Ezr, Ezrin in Rattus norvegicus

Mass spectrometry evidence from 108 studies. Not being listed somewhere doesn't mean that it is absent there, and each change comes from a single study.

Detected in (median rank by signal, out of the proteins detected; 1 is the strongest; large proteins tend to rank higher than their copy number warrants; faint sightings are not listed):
* urine	rank 69 of 1900 (1 study)
* kidney	rank 100 of 4000 (6 studies, 54 to 220)
* prostate	rank 140 of 3900 (1 study)
* INS-1 832/13 cells	rank 130 of 3200 (1 study)
* lung	rank 180 of 5100 (3 studies, 74 to 210)
* kidney tubules	rank 230 of 5900 (1 study)
* glomerulus	rank 250 of 6200 (1 study)
* thymus	rank 210 of 3800 (1 study)
* INS-1E cells	rank 340 of 6300 (2 studies, 310 to 370)
* bone marrow mesenchymal stromal cells	rank 370 of 7300 (1 study)
* medial prefrontal cortex	rank 300 of 4500 (1 study)
* cardiomyocytes	rank 270 of 3500 (4 studies, 73 to 330)
* visual cortex	rank 210 of 1900 (1 study)
* skin	rank 170 of 780 (1 study)
* INS-1 cells	rank 440 of 5000 (1 study)
* astrocytes	rank 380 of 3700 (1 study)
* frontal cortex	rank 480 of 5800 (2 studies, 360 to 610)
* cardiac fibroblasts	rank 340 of 2800 (1 study)
* bronchoalveolar lavage fluid	rank 140 of 470 (1 study)
* cerebrospinal fluid	rank 210 of 990 (1 study)
* spleen	rank 360 of 2600 (1 study)
* colon	rank 300 of 1800 (1 study)
* neurointermediate lobe of pituitary	rank 620 of 7400 (2 studies, 440 to 810)
* cardiomyocyte-neuron co-culture	rank 370 of 2500 (1 study)
* PC12 cells	rank 460 of 3600 (3 studies, 310 to 490)
* left ventricle	rank 580 of 5400 (1 study)
* left atrium	rank 600 of 5600 (1 study)
* R28 cells	rank 530 of 4200 (1 study)
* submandibular gland	rank 560 of 4700 (1 study)
* right atrium	rank 650 of 5700 (1 study)
* periodontal ligament	rank 230 of 600 (1 study)
* nucleus accumbens	rank 730 of 5900 (2 studies, 320 to 1100)
* heart ventricle	rank 450 of 2100 (1 study)
* right ventricle	rank 560 of 3200 (2 studies)
* cortical neurons	rank 580 of 3300 (2 studies, 410 to 760)
* heart primordium	rank 880 of 7200 (1 study)
* cultured neuronal cells	rank 840 of 6300 (1 study)
* plantaris muscle	rank 360 of 1100 (1 study)
* lateral septum	rank 680 of 3800 (1 study)
* atrial cardiomyocytes	rank 740 of 4400 (1 study)
* primitive heart tube	rank 970 of 7100 (1 study)
* oligodendrocyte precursor cells	rank 690 of 3400 (1 study)
* skeletal muscle	rank 710 of 3400 (1 study)
* hippocampus	rank 810 of 4400 (9 studies, middle half 410 to 960)
* C6 cells	rank 410 of 1100 (2 studies, 330 to 490)
* ependymal cells	rank 460 of 1100 (1 study)
* neocortex	rank 780 of 3300 (1 study)
* cochlea	rank 620 of 2000 (1 study)
* heart	rank 810 of 3100 (12 studies, middle half 660 to 940)
* heart left ventricle	rank 840 of 3300 (4 studies, 790 to 1400)
* RCS cells	rank 890 of 3400 (1 study)
* biotube graft	rank 670 of 1600 (1 study)
* ovary	rank 890 of 2400 (1 study)
* brain	rank 1000 of 3200 (9 studies, middle half 640 to 1200)
* NR8383 cells	rank 770 of 1300 (1 study)
* NR8383 macrophages	rank 780 of 1300 (1 study)
* trigeminal ganglion	rank 1500 of 4800 (1 study)
* muscle	rank 870 of 1400 (1 study)
* testis	rank 1500 of 4200 (2 studies, 1100 to 1900)
* cerebellar white matter	rank 1700 of 4900 (1 study)
* spinal cord	rank 1900 of 6200 (3 studies, 1300 to 3400)
* cerebral cortex	rank 1600 of 3900 (1 study)
* liver	rank 1500 of 3200 (6 studies, 920 to 3900)
* Sertoli cells	rank 2000 of 4400 (1 study)
* medial amygdala	rank 2300 of 4500 (1 study)
* cerebellum molecular layer	rank 3000 of 5100 (1 study)

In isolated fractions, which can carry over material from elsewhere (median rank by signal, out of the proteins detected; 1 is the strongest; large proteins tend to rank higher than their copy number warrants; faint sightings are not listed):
* INS-1E cells, cytoplasm	rank 160 of 6800 (1 study)
* urine, extracellular vesicles	rank 42 of 410 (1 study)
* kidney, mitochondria	rank 63 of 810 (1 study)
* outer renal cortex, depleted of abundant proteins	rank 130 of 1500 (1 study)
* juxtamedullary renal cortex, depleted of abundant proteins	rank 140 of 1500 (1 study)
* precision-cut lung slices, culture medium	rank 57 of 220 (1 study)
* prefrontal cortex, synaptosol	rank 120 of 850 (1 study)
* frontal cortex, synaptosomes	rank 530 of 6700 (1 study)
* prefrontal cortex, non-synaptic mitochondria	rank 230 of 960 (1 study)
* prefrontal cortex, cytosol	rank 260 of 1200 (2 studies)
* hippocampus, synaptoneurosomes	rank 490 of 3800 (1 study)
* right ventricle, mitochondria	rank 400 of 2500 (1 study)
* PC12 cells, culture medium	rank 340 of 1600 (2 studies, 340 to 350)
* INS-1E cells, membranes	rank 1200 of 9300 (1 study)
* INS-1E cells, nucleus	rank 1200 of 9300 (1 study)
* hippocampus, synaptosomes	rank 620 of 2100 (1 study)
* cultured neuronal cells, culture medium	rank 840 of 2900 (1 study)

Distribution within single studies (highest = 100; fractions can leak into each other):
* kidney 100, lung 42, spleen 19, brain 11, down to testis 1
* kidney 100, lung 55, skeletal muscle 6, testis 4
* tumor cell spheroids 100, angiotumoroids 76, microvascular fragment spheroids 39
* fractions of INS-1E cells: cytoplasm 100, whole 32, nucleus 11, membranes 9

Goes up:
* angiotumoroids of primary rat breast tumor cells co-cultured with adipose-derived microvascular fragments in low-attachment culture vs spheroids of rat adipose-derived microvascular fragments grown in low-attachment culture; angiotumoroid (tumor cells plus microvascular fragments) vs microvascular fragment spheroid: 2x (n=4)
* secreted proteins in the culture medium of rat PC12 cells; VAMP7 knockout vs wild type: 3x (n=3)

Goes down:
* rat PC12 cells (total cell lysate); ATG5 knockout vs wild type: 1.9x (n=3)
* retina of Sprague Dawley rats with episcleral vein occlusion-induced elevated intraocular pressure; anti-HMGB1 antibody vs control IgG, intravitreal injection: quantified only in control IgG (n=5)

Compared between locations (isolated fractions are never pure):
* Rattus norvegicus brain; synaptic vesicle fraction vs synaptosome fraction: 2x lower (n=3)
* femoral bone tissue of rats; defect callus with scaffold vs contralateral bone, non-diabetic rats, 21 days: 1.4x lower (n=4)
* Rattus norvegicus INS-1E cells; cytoplasm vs total lysate: 2.2x higher (n=3)
* Rattus norvegicus INS-1E cells; membrane fraction vs total lysate: 4.4x lower (n=3)
* Rattus norvegicus INS-1E cells; nucleus vs total lysate: 2.9x lower (n=3)
* Rattus norvegicus; kidney vs lung: 2.6x higher (n=8, technical repeats)
* Rattus norvegicus; kidney vs liver: quantified only in kidney (n=3)
* Rattus norvegicus; liver vs brain: 4.5x lower (n=8, technical repeats)
* Rattus norvegicus; lung vs kidney: 1.9x lower (n=4)
* Rattus norvegicus; skeletal muscle vs heart: 3.1x lower (n=8, technical repeats)
* Rattus norvegicus; leg muscle vs kidney: 14x lower (n=4)
* Rattus norvegicus; testis vs liver, both fresh frozen: 3.8x lower (n=4)
* Rattus norvegicus; testis vs kidney: 27x lower (n=4)